Title: Homo sapiens SNX11, Sorting nexin-11 [Q9Y5W9]

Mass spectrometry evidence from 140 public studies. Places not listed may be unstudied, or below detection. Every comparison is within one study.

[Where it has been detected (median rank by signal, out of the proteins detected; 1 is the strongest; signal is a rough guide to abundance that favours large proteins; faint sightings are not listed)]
* mature monocyte-derived dendritic cells (Homo sapiens with human herpesvirus 1): no. 1400 of 3800 (1 study)
* monocyte-derived mature dendritic cells (Homo sapiens with Human alphaherpesvirus 2): no. 1500 of 3900 (1 study)
* mature monocyte-derived dendritic cells: no. 1500 of 3800 (1 study)
* monocyte-derived mature dendritic cells (Homo sapiens with Human alphaherpesvirus 1): no. 1600 of 3900 (1 study)
* monocyte-derived mature dendritic cells: no. 1700 of 3900 (1 study)
* mature monocyte-derived dendritic cells (Homo sapiens with human herpesvirus 2): no. 1700 of 3800 (1 study)
* germinal vesicle oocytes: no. 2300 of 6000 (1 study)
* iPSC-derived macrophages: no. 2500 of 7200 (2 studies, 2400 to 2700)
* MIA PaCa-2 cells: no. 2700 of 7700 (2 studies, 1100 to 4300)
* neutrophils: no. 2400 of 5000 (1 study)
* iPSC-derived dopaminergic neurons: no. 3300 of 8800 (1 study)
* skin fibroblasts: no. 3100 of 7300 (2 studies, 2800 to 3300)
* LM2 cells: no. 3200 of 7400 (1 study)
* dermal fibroblasts: no. 3200 of 7100 (2 studies, 1400 to 5000)
* monocyte-derived macrophages: no. 3000 of 5800 (2 studies, 2400 to 3600)
* melanoma cells: no. 3500 of 7400 (1 study)
* blood neutrophils: no. 2900 of 4500 (3 studies, 2300 to 3100)
* aortic smooth muscle cells: no. 3200 of 5300 (1 study)
* microglia: no. 3900 of 7200 (1 study)
* 1321N1 cells: no. 4800 of 11000 (1 study)
* SD-1 cells: no. 3600 of 5700 (1 study)
* THP-1 macrophages: no. 4100 of 7100 (1 study)
* MCF7 and T47D cells: no. 4300 of 7400 (1 study)
* MAST109 cells: no. 4600 of 8700 (1 study)
* 1BR3-hTERT cells: no. 4300 of 7400 (1 study)
* RC-K8 cells: no. 4400 of 7800 (1 study)
* HEK293 Flp-In cells: no. 4600 of 8400 (1 study)
* U2OS cells: no. 4600 of 8000 (5 studies, 2500 to 5200)
* THP-1 macrophages (Homo sapiens with Vaccinia virus): no. 4400 of 7200 (1 study)
* Mast97 cells: no. 4900 of 8700 (1 study)
* H460 cells: no. 4300 of 6500 (1 study)
* SK-MEL-2 cells: no. 4300 of 6600 (1 study)
* THP-1 cells: no. 4200 of 6200 (3 studies, 2600 to 4300)
* cerebral organoids: no. 4700 of 7700 (2 studies, 4300 to 5100)
* NCI-H660 cells: no. 5200 of 9500 (1 study)
* 2-cell embryo: no. 4200 of 6100 (1 study)
* Flp-In T-REx 293 cells: no. 4900 of 8300 (1 study)
* K562 cells: no. 4500 of 7000 (6 studies, 4200 to 5400)
* mesenchymal stem cells: no. 4300 of 6300 (1 study)
* MV4-11 cells: no. 4600 of 7000 (2 studies)
* SH-SY5Y cells: no. 5100 of 8700 (5 studies, 4200 to 5500)
* PC-3 cells: no. 5200 of 9000 (1 study)
* HepG2 cells: no. 5000 of 8400 (2 studies, 4400 to 5600)
* MFM223 and MDA-MB-231 cells: no. 4600 of 6900 (1 study)
* peripheral blood mononuclear cells: no. 4400 of 6300 (1 study)
* PANC-1 cells: no. 5000 of 8200 (2 studies, 4900 to 5200)
* A549 cells: no. 5000 of 8000 (5 studies, 4600 to 6500)
* HEK293T cells: no. 5400 of 9100 (4 studies, 3900 to 6400)
* lymphoma cell lines: no. 5400 of 9100 (1 study)
* CD4+ T cells: no. 5000 of 7700 (1 study)
* HMy2.C1R cells: no. 5000 of 7700 (1 study)
* cardiac endothelial cells: no. 5300 of 8400 (1 study)
* Jurkat cells: no. 5000 of 7500 (1 study)
* blood outgrowth endothelial cells: no. 5300 of 8300 (1 study)
* lung endothelial cells: no. 5300 of 8500 (1 study)
* HCT116 cells: no. 5200 of 7900 (4 studies, 4000 to 5900)
* kidney endothelial cells: no. 5400 of 8500 (1 study)
* Huh7 cells: no. 5800 of 9800 (3 studies, 3800 to 6500)
* WM239A cells: no. 4900 of 7100 (1 study)
* KCNR cells: no. 5500 of 8700 (1 study)
* liver endothelial cells: no. 5400 of 8400 (1 study)
* HFFF-TERT fibroblasts (Homo sapiens with Human betaherpesvirus 5): no. 5200 of 7800 (1 study)
* MCF7 cells: no. 5200 of 7900 (6 studies, 3800 to 6100)
* SW1463 cells: no. 5500 of 8600 (1 study)
* SW480 cells: no. 5600 of 8800 (2 studies, 5000 to 6200)
* IMR-90 cells: no. 5500 of 8500 (1 study)
* brain endothelial cells: no. 5500 of 8500 (1 study)
* Flp-In 293 cells: no. 5300 of 7700 (1 study)
* aortic endothelial cells: no. 5600 of 8600 (1 study)
* HEK293 cells: no. 5700 of 8900 (5 studies, 4900 to 7300)
* MDA-MB-231 cells: no. 5900 of 9300 (2 studies, 5400 to 6300)
* SK-MEL-28 cells: no. 6300 of 11000 (1 study)
* SK-N-BE(2) cells: no. 5300 of 7600 (1 study)
* HT-29 cells: no. 5700 of 8600 (2 studies, 4800 to 6500)
* LS1034 cells: no. 5400 of 7900 (1 study)
* trophectoderm-like cells: no. 5700 of 8600 (1 study)
* LP-1 cells: no. 5600 of 8100 (1 study)
* MM.1S cells: no. 5700 of 8300 (1 study)
* HUVEC: no. 5900 of 8500 (1 study)
* T-REx-293 cells: no. 6000 of 8900 (1 study)
* COR-L24 cells: no. 5900 of 8500 (1 study)
* MDA-MB-468 cells: no. 6900 of 11000 (1 study)
* LS180 cells: no. 6900 of 11000 (1 study)
* iPSC-derived cardiomyocytes: no. 7400 of 11000 (1 study)

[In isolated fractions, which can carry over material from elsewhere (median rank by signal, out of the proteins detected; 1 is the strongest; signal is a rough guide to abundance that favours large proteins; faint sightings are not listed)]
* K562 cells, lysosomes: no. 210 of 3700 (1 study)
* HEK293T cells, lysosomes: no. 190 of 2700 (1 study)
* T47D cells, mitochondria: no. 370 of 2100 (1 study)
* MDA-MB-231 cells, mitochondria: no. 400 of 2100 (1 study)
* K562 cells, lysosomal insoluble fraction: no. 640 of 3600 (1 study)
* MCF-12F cells, mitochondria: no. 560 of 2100 (1 study)
* A549 cells, late endosomes (Homo sapiens with Influenza A virus): no. 1100 of 7200 (1 study)
* C91/PL cells, virions (Homo sapiens with Human T-lymphotropic virus 1): no. 600 of 2100 (1 study)

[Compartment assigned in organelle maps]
* plasma membrane: THP-1 cells, iNeurons
* Golgi apparatus, including endosome and lysosome: NCI-H322 cells, U251 cells

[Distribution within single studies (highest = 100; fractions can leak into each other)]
* autonomic ganglia cancer cell lines 100, central nervous system cancer cell lines 83, biliary tract cancer cell lines 75, endometrium cancer cell lines 73, down to thyroid cancer cells 30
* HCC1419 cells 100, MCF7 cells 48, BT-20 cells 46, HCC1143 cells 45, down to MDA-MB-157 cells 36
* HCC1937 cells 100, MDA-MB-231 cells 84, HCC1599 cells 80, BT-549 cells 80, down to HCC2157 cells 51
* COG-LL-356h cells 100, CCRF-SB cells 88, TALL-104 cells 37, Kasumi-10 cells 31, down to NALL-1 cells 15
* fractions of MDA-MB-231 cells: small extracellular vesicles 100, blebbisomes 25, motile vesicles 21, large extracellular vesicles 18

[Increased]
* CR-1-31-B (10 nM, 36 h) vs DMSO — human A375 melanoma cells — 1.9-fold (n=4)
* 24 h after BCR stimulation vs before stimulation — primary chronic lymphocytic leukemia B cells from peripheral blood of patients, cultured ex vivo — quantified only in 24 h (n=6)
* 48 h after BCR stimulation vs before stimulation — primary chronic lymphocytic leukemia B cells from peripheral blood of patients, cultured ex vivo — quantified only in 48 h (n=6)
* 96 h after BCR stimulation vs before stimulation — primary chronic lymphocytic leukemia B cells from peripheral blood of patients, cultured ex vivo — quantified only in 96 h (n=6)
* differentiated cells vs stem cells — differentiated epithelial cells of human colon organoids grown in vitro vs stem cells of human colon organoids grown in vitro — 1.6-fold (n=3)
* cortical organoids (IDMA medium) vs undifferentiated iPSCs — 10-week cortical organoids differentiated from human induced pluripotent stem cells vs human induced pluripotent stem cells (UCLiOO017-A-1 line) — quantified only in IDMA organoid (n=3)
* 14 days of differentiation (PBS) vs undifferentiated — human neural stem cells differentiated in culture for 14 days vs human neural stem cells in culture — 1.6-fold (n=3)
* embryoid body differentiation vs undifferentiated stem cells — embryoid bodies differentiated from human HS980 embryonic stem cells vs human HS980 embryonic stem cells — 1.7-fold (n=3)
* 5 µM FRB44 vs untreated — patient-derived GNS166 glioma stem cells cultured as adherent neural stem cell cultures — 1.7-fold (n=4)
* 5 µM FRB56 vs untreated — patient-derived GNS166 glioma stem cells cultured as adherent neural stem cell cultures — 1.7-fold (n=4)
* BRG1 knockout after 8 months vs early time point — human HCT116 colorectal cancer cells — 1.5-fold (n=2)
* auxin-induced UPF1 depletion (15 h) vs DMSO — human HCT116 cells with auxin-inducible degron-tagged UPF1 — 2-fold (n=5)
* auxin-induced UPF1 depletion (18 h) vs DMSO — human HCT116 cells with auxin-inducible degron-tagged UPF1 — 1.7-fold (n=5)
* auxin-induced UPF1 depletion (24 h) vs DMSO — human HCT116 cells with auxin-inducible degron-tagged UPF1 — 2-fold (n=4)
* KRAS G13D vs wild-type KRAS expression — human HEK293 Flp-In T-REx cells with tetracycline-induced KRAS-APEX2 fusion — 1.7-fold (n=3)
* hypoxia (1% O2, 1 week) vs normoxia (21% O2) — human HEK293 wild-type cells — 1.9-fold (n=3)
* MLN4924 (2 µM, 24 h) vs DMSO — human HEK293T cells — 1.7-fold (n=3)
* MLN4924 vs DMSO in complete medium — human HEK293T cells — 2-fold (n=4)
* MG132 vs DMSO in cysteine-free medium — human HEK293T cells — 1.6-fold (n=4)
* MLN4924 vs DMSO in cysteine-free medium — human HEK293T cells — 1.7-fold (n=4)
* elesclomol with CuCl2 vs vehicle (DMSO) — human HT-1080 fibrosarcoma cells — 1.4-fold (n=3)
* 10 µM DUBTAC A1 (48 h) vs DMSO — human Huh7 cells — 1.8-fold (n=3)
* Ngn2-induced neurons (18 days) vs hiPSCs — human hiPSC-derived Ngn2-induced neurons vs human hiPSCs — 4.8-fold (n=2)
* day 8 vs day 0 of neuronal differentiation — H9 human embryonic stem cells differentiating into induced neurons by NGN2 induction — 1.3-fold (n=2)
* day 10 vs day 0 of neuronal differentiation — H9 human embryonic stem cells differentiating into induced neurons by NGN2 induction — 1.5-fold (n=2)
* day 12 vs day 0 of neuronal differentiation — H9 human embryonic stem cells differentiating into induced neurons by NGN2 induction — 1.8-fold (n=2)
* day 7 of neuronal induction vs undifferentiated iPSCs — human iPSC-derived cells carrying doxycycline-inducible NGN2, cultured feeder-free — 4-fold (n=3)
* day 14 of neuronal induction vs undifferentiated iPSCs — human iPSC-derived cells carrying doxycycline-inducible NGN2, cultured feeder-free — 4.7-fold (n=3)
* day 7 of neuronal differentiation vs undifferentiated iPSCs — human KOLF2.1J iPSCs differentiated into neurons in culture — 3-fold (n=5)
* day 10 of neuronal differentiation vs undifferentiated iPSCs — human KOLF2.1J iPSCs differentiated into neurons in culture — 3.3-fold (n=5)
* day 14 of neuronal differentiation vs undifferentiated iPSCs — human KOLF2.1J iPSCs differentiated into neurons in culture — 3.7-fold (n=5)
* day 21 of neuronal differentiation vs undifferentiated iPSCs — human KOLF2.1J iPSCs differentiated into neurons in culture — 3.5-fold (n=5)
* day 28 of neuronal differentiation vs undifferentiated iPSCs — human KOLF2.1J iPSCs differentiated into neurons in culture — 3.5-fold (n=5)
* day 7 of differentiation vs day 0 iPSCs — human Ff-I01 iPSCs differentiated into hepatocyte-like cells in 2D culture — 1.6-fold (n=3)
* day 9 of differentiation vs day 0 iPSCs — human Ff-I01 iPSCs differentiated into hepatocyte-like cells in 2D culture — 1.6-fold (n=3)
* day 11 of differentiation vs day 0 iPSCs — human Ff-I01 iPSCs differentiated into hepatocyte-like cells in 2D culture — 1.4-fold (n=3)
* 10 nM R1881 vs ethanol vehicle — human LNCaP cells grown in charcoal-stripped serum medium — 1.9-fold (n=3)
* differentiated vs undifferentiated, wild type — human SH-SY5Y neuroblastoma cells — 2.2-fold (n=3)

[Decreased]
* 22Rv1 prostate cancer cells vs benign RWPE-1 cells, both in MEM — human 22Rv1 prostate cancer cells vs human RWPE-1 benign prostate epithelial cells — 2.2-fold (n=3)
* SARS-CoV-2 infection (24 h) vs mock — human Calu-3 cells — 1.3-fold (n=3)
* chronic BRAF-inhibitor resistant vs parental, both DMSO-treated — human K029A melanoma cells — 1.8-fold (n=3)
* ATP6V1E1 knockdown vs non-targeting control — lysosomes isolated by Lyso-IP from human K562 CRISPRi cells (total lysosomal extract) — 1.5-fold (n=3)
* imatinib-resistant ImR vs parental K562, both drug-free — human K562 chronic myeloid leukemia cells and their imatinib-resistant derivative ImR — 1.6-fold (n=4)
* LNCaP prostate cancer cells vs benign RWPE-1 cells, both in MEM — human LNCaP prostate cancer cells vs human RWPE-1 benign prostate epithelial cells — 1.7-fold (n=3)
* dexamethasone plus spironolactone 10 µM vs solvent control — human MM1.S multiple myeloma cells — 1.8-fold (n=4)
* KSFM vs MEM culture medium in RWPE-1 cells — human RWPE-1 benign prostate epithelial cells — 1.6-fold (n=3)
* H2O2 (60 min) vs untreated — chromatin fraction of human U2OS cells — quantified only in untreated (n=4)

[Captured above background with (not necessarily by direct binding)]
* TurboID-TMEM192 vs cytosolic TurboID-NES, both after starvation and replenishment — streptavidin pull-downs of biotinylated proteins from human Flp-In T-REx 293 cells expressing TurboID fusions — quantified only in TMEM192 replenished (n=3)
* lysosomal APEX2 (LAMP1) vs cytosolic APEX2 (NES) — streptavidin pull-downs of APEX2-biotinylated proteins from human HEK293T cells — 8.3-fold (n=3)
* late endosome/lysosome APEX2 (LAMTOR1) vs cytosolic APEX2 (NES) — streptavidin pull-downs of APEX2-biotinylated proteins from human HEK293T cells — 3.9-fold (n=3)
* 673A-MA probe pull-down vs DMSO no-probe control — streptavidin pull-downs from human cells with doxycycline-induced NRAS Q61R expression after 14 days of senescence induction — 13-fold (n=4)

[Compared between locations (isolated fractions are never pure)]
* late vs early endosomes, infected without amphotericin B — Homo sapiens A549 cells — 3.4-fold higher (n=3)
* primary adipocytes vs stromal vascular fraction — Homo sapiens — 1.7-fold higher (n=7)
* MoVes vs small EVs — extracellular vesicles from human MDA-MB-231 breast cancer cells — 4.6-fold lower (n=3)

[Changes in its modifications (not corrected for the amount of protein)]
* S192 and/or S194 phosphorylation (Q9Y5W9): CT45 siRNA vs control siRNA, untreated — human 59M ovarian cancer cells — 1.9-fold higher (n=4)
* S192 and/or S194 phosphorylation (Q9Y5W9): CT45 siRNA vs control siRNA, carboplatin — human 59M ovarian cancer cells — 2.2-fold higher (n=4)
* S194 phosphorylation (Q9Y5W9): 10% serum (10 min) vs untreated — human HaCaT cells — 2.2-fold lower (n=4)
* S194 phosphorylation (Q9Y5W9): 8 days vs 0 min of differentiation — human pluripotent stem cells differentiating into cerebral organoids — 1.3-fold lower (n=4)
* S246 phosphorylation (Q9Y5W9): 30 min anti-IgM stimulation vs unstimulated, both with DMSO solvent — human BL-2 Burkitt lymphoma cells — 1.6-fold higher (n=2)